Mus musculus Srsf3 (Serine/arginine-rich splicing factor 3) (entries 1 to 255 of 511)

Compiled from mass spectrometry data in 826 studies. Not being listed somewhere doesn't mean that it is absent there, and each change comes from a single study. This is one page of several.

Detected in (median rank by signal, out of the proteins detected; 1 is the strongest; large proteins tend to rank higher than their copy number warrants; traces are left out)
- inhibitory forebrain neurons  #29 of 3800 (1 study)
- pancreatic epithelial cells  #41 of 5400 (1 study)
- forebrain excitatory neurons  #52 of 4700 (1 study)
- hepatoma cells  #110 of 8600 (1 study)
- bone marrow inflammatory monocytes  #97 of 6700 (1 study)
- tenocytes  #98 of 6200 (1 study)
- thymus  #120 of 7900 (2 studies, 67 to 170)
- CGR8 cells  #110 of 6000 (1 study)
- MEF cells  #100 of 5100 (1 study)
- mIMCD-3 cells  #120 of 5100 (2 studies, 48 to 190)
- microglia  #130 of 5600 (10 studies, middle half 81 to 170)
- BMA3.1A7 cells  #130 of 5500 (1 study)
- cancer-associated fibroblasts  #140 of 5500 (1 study)
- CD4+ T cells  #140 of 6100 (9 studies, middle half 120 to 470)
- dentate gyrus granule cell layer  #110 of 3700 (1 study)
- marginal zone B cells  #130 of 4900 (1 study)
- splenic marginal zone B cells  #130 of 4900 (1 study)
- pre-B cells  #100 of 3000 (2 studies, 46 to 160)
- cardiac outflow tract  #160 of 6200 (1 study)
- pancreatic cancer organoids  #150 of 5100 (1 study)
- small cell lung cancer cells  #160 of 5700 (1 study)
- Renca cells  #64 of 920 (1 study)
- muscle stem cells  #160 of 5900 (2 studies, 140 to 190)
- pancreatic cancer cells  #180 of 7100 (1 study)
- leukemia stem cells  #180 of 6100 (2 studies)
- J774A.1 cells  #130 of 3200 (2 studies, 120 to 140)
- Pfa1 cells  #150 of 4100 (1 study)
- intestine  #200 of 7600 (3 studies, 86 to 490)
- kidney medullary cells  #150 of 4200 (1 study)
- Neuro-2a cells  #180 of 5200 (4 studies, 99 to 220)
- pluripotent stem cells  #210 of 7000 (1 study)
- blood myeloid cells  #200 of 6000 (1 study)
- cerebellum  #180 of 4500 (10 studies, middle half 120 to 330)
- immortalized bone marrow-derived macrophages  #180 of 4400 (5 studies, 140 to 500)
- MutuDC cells  #220 of 6400 (1 study)
- induced regulatory T cells  #170 of 3800 (1 study)
- spleen T cells  #160 of 3300 (1 study)
- kidney glomerulus  #260 of 8800 (1 study)
- Hepa 1-6 cells  #220 of 6100 (2 studies, 140 to 300)
- spleen  #230 of 6300 (12 studies, middle half 110 to 520)
- rod photoreceptors  #96 of 1100 (1 study)
- anterior presomitic mesoderm  #260 of 7500 (1 study)
- cortical neurons  #210 of 4900 (9 studies, middle half 150 to 340)
- somites  #260 of 7500 (1 study)
- femur  #240 of 6200 (1 study)
- Pfa1 embryonic fibroblasts  #130 of 1900 (1 study)
- hematopoietic progenitor cells  #250 of 6600 (1 study)
- spinal cord macrophages  #280 of 8400 (1 study)
- naive CD8+ T cells  #210 of 4700 (2 studies, 150 to 280)
- IMG microglial cells  #270 of 7700 (2 studies, 200 to 340)
- LSK hematopoietic stem and progenitor cells  #120 of 1500 (1 study)
- CD8+ T cells  #260 of 6500 (15 studies, middle half 160 to 320)
- neural stem cells  #200 of 4000 (3 studies, 130 to 250)
- cortical cultures  #170 of 2700 (2 studies, 14 to 320)
- midbrain  #240 of 5100 (1 study)
- hippocampal neurons  #290 of 7300 (2 studies, 270 to 310)
- posterior presomitic mesoderm  #290 of 7400 (1 study)
- mast cells  #280 of 6600 (1 study)
- jejunum  #250 of 5400 (3 studies, 140 to 340)
- embryonic cerebral cortex  #270 of 6200 (2 studies, 210 to 330)
- intestinal dendritic cells  #83 of 580 (1 study)
- skin  #180 of 2600 (3 studies, 160 to 1000)
- pelvis  #280 of 6100 (1 study)
- astrocytes  #300 of 6800 (2 studies, 220 to 380)
- cone photoreceptors  #120 of 1100 (1 study)
- natural killer cells  #240 of 4600 (2 studies, 180 to 310)
- primary neurons  #350 of 9200 (1 study)
- round spermatids  #290 of 6100 (2 studies, 240 to 330)
- peritoneal macrophages  #310 of 6800 (1 study)
- C2C12 myotubes  #230 of 3700 (4 studies, 160 to 590)
- forearm bone  #300 of 6400 (1 study)
- small intestine epithelium  #250 of 4200 (2 studies, 210 to 290)
- MIN6 cells  #290 of 5600 (2 studies, 180 to 400)
- hippocampal CA pyramidal cell layer  #240 of 3800 (1 study)
- cortical cultures (Mus musculus with Human alphaherpesvirus 1)  #250 of 4100 (1 study)
- cecal submucosal edema  #180 of 2100 (1 study)
- activated T cells  #190 of 2300 (1 study)
- B cells  #310 of 6000 (3 studies, 240 to 2100)
- cultured microglia  #340 of 7000 (1 study)
- stomach  #350 of 7700 (3 studies, 170 to 920)
- ovary  #340 of 6900 (2 studies, 120 to 570)
- blood progenitor cells  #380 of 8300 (1 study)
- RAW264.7 cells  #300 of 4900 (5 studies, 140 to 680)
- cytotoxic T cells  #350 of 6600 (5 studies, 270 to 460)
- activated B cells  #380 of 7800 (2 studies, 220 to 550)
- bone marrow neutrophils  #270 of 3700 (4 studies, 140 to 830)
- colon epithelium (Mus musculus with Citrobacter rodentium)  #350 of 6300 (1 study)
- preMegE bone marrow progenitors  #290 of 4200 (1 study)
- glomeruli  #440 of 9700 (1 study)
- splenic CD4+ T cells  #180 of 1700 (1 study)
- activated splenocytes  #320 of 5000 (1 study)
- testis  #340 of 5500 (8 studies, middle half 210 to 470)
- retina  #280 of 3800 (14 studies, middle half 180 to 540)
- preCFU-E bone marrow progenitors  #300 of 4400 (1 study)
- neuroblastoma tumor  #420 of 8200 (2 studies, 360 to 470)
- fibroblasts  #370 of 6400 (2 studies, 260 to 470)
- gastruloids  #330 of 5000 (1 study)
- monocytic MDSCs  #200 of 1900 (1 study)
- embryonic fibroblasts  #330 of 4800 (26 studies, middle half 170 to 560)
- intestinal epithelial cells  #410 of 7300 (1 study)
- glomerular endothelial cells  #300 of 4000 (1 study)
- Th17 cells  #330 of 4600 (2 studies, 240 to 410)
- C2C12 cells  #380 of 6100 (2 studies, 280 to 480)
- macrophages  #360 of 5500 (2 studies, 210 to 520)
- spermatocytes  #410 of 7000 (1 study)
- mammary tumor cells  #260 of 2800 (2 studies, 70 to 450)
- BV-2 cells  #390 of 6000 (5 studies, 160 to 1900)
- CT26 cells  #230 of 2100 (1 study)
- CLU177 cells  #330 of 4100 (1 study)
- Y1 cells  #300 of 3400 (1 study)
- cortical GFP-negative cells  #320 of 3900 (2 studies, 190 to 450)
- morula  #290 of 3300 (3 studies, 290 to 450)
- γδT17 cells  #400 of 6100 (1 study)
- peritoneal exudate cells  #360 of 4700 (1 study)
- type II pneumocytes  #210 of 1600 (1 study)
- NSC-34 cells  #420 of 6300 (1 study)
- head  #400 of 5800 (1 study)
- Hoxb8 progenitor cells  #360 of 4800 (1 study)
- blastocyst  #340 of 4200 (5 studies, 39 to 530)
- embryonic stem cells  #370 of 4900 (26 studies, middle half 190 to 500)
- intestinal organoids  #360 of 4600 (3 studies, 250 to 670)
- podocytes  #400 of 5500 (2 studies, 360 to 440)
- primary myoblasts  #390 of 5000 (2 studies, 280 to 500)
- spleen B cells  #420 of 5900 (2 studies, 420 to 430)
- EpH4 cells  #240 of 1800 (1 study)
- glomerulus  #360 of 4200 (5 studies, 76 to 810)
- naive CD4+ T cells  #330 of 3500 (4 studies, 190 to 380)
- lineage-negative bone marrow cells  #360 of 4000 (1 study)
- brain endothelial cells  #320 of 3100 (7 studies, 200 to 660)
- primary hepatocytes  #410 of 4900 (2 studies, 240 to 590)
- splenic red pulp macrophages  #480 of 6400 (1 study)
- thoracic aorta  #540 of 7900 (1 study)
- blood basophils  #370 of 3700 (1 study)
- bone marrow pro/pre-B cells  #390 of 4200 (1 study)
- mesangial cells  #360 of 3500 (1 study)
- alveolar macrophages  #390 of 4000 (1 study)
- frontal cortex  #450 of 5400 (2 studies, 440 to 460)
- aortic root  #310 of 2400 (1 study)
- hematopoietic stem cells  #240 of 1500 (3 studies, 220 to 550)
- Paneth cells  #420 of 4600 (1 study)
- bone marrow  #330 of 2600 (5 studies, 280 to 400)
- osteoclasts  #380 of 3400 (1 study)
- neocortex  #460 of 5100 (1 study)
- fetal liver HSPCs  #400 of 3800 (1 study)
- neural retina  #520 of 6200 (2 studies, 82 to 960)
- dorsal root ganglion  #590 of 7900 (3 studies, 570 to 2800)
- Ba/F3 cells  #470 of 4900 (3 studies, 380 to 500)
- heart endothelial cells  #190 of 820 (1 study)
- colon  #410 of 3700 (10 studies, middle half 260 to 720)
- LM3 cells  #510 of 5800 (1 study)
- late 2-cell embryo  #490 of 5200 (2 studies, 460 to 530)
- Paneth cells (Mus musculus with Salmonella enterica)  #460 of 4600 (1 study)
- neural progenitor cells  #330 of 2400 (3 studies, 110 to 590)
- lung endothelial cells  #210 of 900 (1 study)
- lymph node T cells  #580 of 7000 (1 study)
- bEnd.3 cells  #510 of 5300 (2 studies, 500 to 520)
- olfactory bulb  #420 of 3600 (3 studies, 350 to 550)
- large intestine  #600 of 7300 (1 study)
- AML12 cells  #460 of 4100 (3 studies, 240 to 600)
- cochlea  #280 of 1500 (1 study)
- pancreas  #620 of 7400 (2 studies, 490 to 750)
- bone marrow-derived macrophages  #430 of 3600 (13 studies, middle half 300 to 700)
- hepatocytes  #530 of 5300 (4 studies, 440 to 1700)
- Hoxb8-FL cells  #370 of 2600 (1 study)
- embryo head  #630 of 7400 (1 study)
- nucleus pulposus  #490 of 4300 (1 study)
- colon crypt stem cells  #300 of 1600 (1 study)
- late 1-cell embryo  #550 of 5200 (2 studies, 460 to 640)
- NIH-3T3 cells  #500 of 4300 (9 studies, middle half 320 to 540)
- spermatogonia  #600 of 5900 (2 studies, 600 to 610)
- proximal colon  #610 of 5900 (1 study)
- calvarial osteoblasts  #550 of 4800 (1 study)
- calvaria  #540 of 4600 (1 study)
- 3T3-L1 adipocytes  #430 of 3000 (1 study)
- T cells  #570 of 5100 (4 studies, 75 to 1400)
- colon secretory progenitor cells  #270 of 1100 (1 study)
- distal colon  #620 of 6000 (1 study)
- pancreatic islets  #600 of 5500 (7 studies, 75 to 1100)
- LLC cells  #600 of 5500 (1 study)
- striatum  #590 of 5100 (9 studies, middle half 530 to 1400)
- kidney abscess (Mus musculus with Staphylococcus aureus)  #380 of 2100 (1 study)
- abscess interface (Mus musculus with Staphylococcus aureus)  #390 of 2200 (1 study)
- liver endothelial cells  #540 of 4100 (1 study)
- RIL-175 cells  #370 of 1900 (1 study)
- Hoxb8-derived neutrophils  #540 of 3900 (1 study)
- colon absorptive progenitor cells  #350 of 1600 (1 study)
- skeletal muscle endothelial cells  #250 of 810 (1 study)
- colon tuft cells  #250 of 830 (1 study)
- bone marrow stromal cells  #250 of 800 (1 study)
- AML cells  #660 of 5600 (1 study)
- left atrium  #640 of 5300 (2 studies, 270 to 1000)
- forepaw  #520 of 3500 (1 study)
- lung tumor  #630 of 5000 (2 studies)
- colon enterocytes  #350 of 1500 (1 study)
- hypothalamus  #560 of 3900 (9 studies, middle half 500 to 880)
- lung neutrophils  #580 of 4000 (2 studies, 570 to 580)
- renal proximal tubule cells  #410 of 2000 (1 study)
- circle of Willis  #580 of 4000 (1 study)
- B16 cells  #690 of 5600 (1 study)
- sublingual gland  #570 of 3900 (1 study)
- embryo  #680 of 5400 (2 studies, 430 to 930)
- bone marrow monocytes  #600 of 4100 (1 study)
- small intestine  #720 of 6000 (2 studies, 610 to 840)
- immortalized macrophages  #550 of 3400 (2 studies, 440 to 650)
- suprachiasmatic nucleus  #360 of 1500 (1 study)
- right atrium  #700 of 5500 (2 studies, 260 to 1100)
- brainstem  #670 of 5000 (2 studies, 440 to 890)
- lung  #710 of 5400 (20 studies, middle half 480 to 1000)
- colon epithelial cells  #660 of 4700 (5 studies, 300 to 1300)
- 4-cell embryo  #560 of 3300 (2 studies, 480 to 640)
- bone marrow-derived macrophages (Mus musculus with Mycobacterium avium)  #460 of 2100 (1 study)
- cortical neurons (Mus musculus with West Nile virus)  #690 of 4800 (1 study)
- aorta  #590 of 3600 (5 studies, 290 to 1300)
- periodontal ligament  #220 of 500 (1 study)
- J774A.1 cells (Mus musculus with Mycobacterium smegmatis)  #210 of 430 (1 study)
- mini-oocytes  #780 of 6000 (1 study)
- MII oocytes  #720 of 5200 (2 studies, 600 to 850)
- adipose tissue  #810 of 6500 (1 study)
- pancreatic beta cells  #530 of 2700 (2 studies, 440 to 620)
- ileum  #610 of 3600 (2 studies, 590 to 640)
- liver-recruited macrophages  #700 of 4600 (1 study)
- peritoneal mast cells  #720 of 4700 (1 study)
- N9 microglia  #830 of 6300 (1 study)
- cerebral cortex  #710 of 4500 (15 studies, middle half 490 to 1400)
- Hoxb8-derived macrophages  #760 of 5100 (2 studies, 200 to 1300)
- paw skin  #890 of 6900 (2 studies, 740 to 1000)
- NCU10K cells  #650 of 3600 (1 study)
- T-cell blasts  #700 of 4100 (1 study)
- tail tendon  #530 of 2300 (1 study)
- spinal cord stem cell cultures  #770 of 4900 (1 study)
- muscle satellite cells  #570 of 2700 (1 study)
- kidney tubules  #870 of 6100 (2 studies, 470 to 1300)
- gonadal white adipocytes  #980 of 7600 (1 study)
- sciatic nerve  #910 of 6400 (5 studies, 820 to 1800)
- epididymal white adipose tissue  #790 of 4800 (5 studies, 550 to 1600)
- cortical astrocytes  #920 of 6500 (1 study)
- cortical thymic epithelial cells  #630 of 2900 (1 study)
- GT1-7 cells  #700 of 3700 (1 study)
- bone marrow-derived dendritic cells  #630 of 2900 (2 studies, 330 to 920)
- back skin  #700 of 3600 (1 study)
- kidney  #840 of 5100 (25 studies, middle half 610 to 1200)
- visceral adipose tissue  #940 of 6300 (2 studies, 530 to 1300)
- B16-F10 cells  #1000 of 7400 (1 study)
- subcutaneous white adipose tissue  #920 of 6100 (3 studies, 520 to 1100)
- lung tumor-derived cells  #510 of 1800 (1 study)
- lung fibroblasts  #1000 of 7100 (1 study)
- MPC3 cells  #620 of 2500 (1 study)
- cortical projection neurons  #470 of 1400 (1 study)
- skin fibroblasts  #910 of 5400 (1 study)
- cornea  #370 of 880 (1 study)
- urine  #560 of 2000 (1 study)
- cecum  #820 of 4200 (1 study)
- subcutaneous adipose tissue  #1000 of 6200 (2 studies, 600 to 1400)
- iKras PDAC cells  #910 of 5100 (1 study)
- liver  #870 of 4700 (88 studies, middle half 660 to 1300)